# PP_3504 DUF1652 domain-containing protein in Pseudomonas putida

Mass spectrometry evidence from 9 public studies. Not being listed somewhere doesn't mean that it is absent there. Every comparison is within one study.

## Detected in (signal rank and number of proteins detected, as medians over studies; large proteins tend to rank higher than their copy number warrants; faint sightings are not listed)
* cultured cells  no. 1300 of 2000 (7 studies, 660 to 1400)

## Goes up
* gacA deletion vs parent strain [engineered Pseudomonas putida KT2440 strain 2162 cells]: 3.9-fold (n=4)
* 48 h vs 8 h in tubes [Pseudomonas putida KT2440 engineered strain 2595]: 2-fold (n=3)
* acetate vs glucose as sole carbon source [rhamnolipid-producing Pseudomonas putida JAG1 (KT2440 derivative) cells grown in M9 mineral medium]: 2.2-fold (n=5)

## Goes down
* p-coumarate added to D-alanine and L-malate vs D-alanine and L-malate alone [engineered Pseudomonas putida KT2440 strain grown in M9 minimal medium]: 2.7-fold (n=3)
* isoprenol vs no isoprenol [Pseudomonas putida KT2440 strain HGL0500 cultured in M9 glucose medium]: 2.3-fold (n=3)
* isoprenol vs no isoprenol [Pseudomonas putida KT2440 strain HGL0638 cultured in M9 glucose medium]: 2.9-fold (n=3)
* 50 uM PQQ vs DMSO, start-phase culture [Pseudomonas putida KT2440 cells]: 2-fold (n=4)